# Nr2f6 – Nuclear receptor subfamily 2 group F member 6 in Rattus norvegicus

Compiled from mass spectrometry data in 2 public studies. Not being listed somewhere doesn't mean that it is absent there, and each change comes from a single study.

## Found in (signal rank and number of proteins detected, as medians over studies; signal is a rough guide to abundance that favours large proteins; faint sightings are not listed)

INS-1E cells — #5200 of 10000 (1 study)
primitive heart tube — #4900 of 7100 (1 study)

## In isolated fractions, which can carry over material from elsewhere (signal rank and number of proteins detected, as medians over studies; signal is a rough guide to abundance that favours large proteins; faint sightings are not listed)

INS-1E cells, nucleus — #2700 of 9300 (1 study)

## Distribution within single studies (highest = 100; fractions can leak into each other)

fractions of INS-1E cells: nucleus 100, membranes 70, whole 31, cytoplasm 14

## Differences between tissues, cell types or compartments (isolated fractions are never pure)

Rattus norvegicus INS-1E cells | cytoplasm vs total lysate | 3.2× lower (n=3)
Rattus norvegicus INS-1E cells | membrane fraction vs total lysate | 1.8× higher (n=3)
Rattus norvegicus INS-1E cells | nucleus vs total lysate | 3.1× higher (n=3)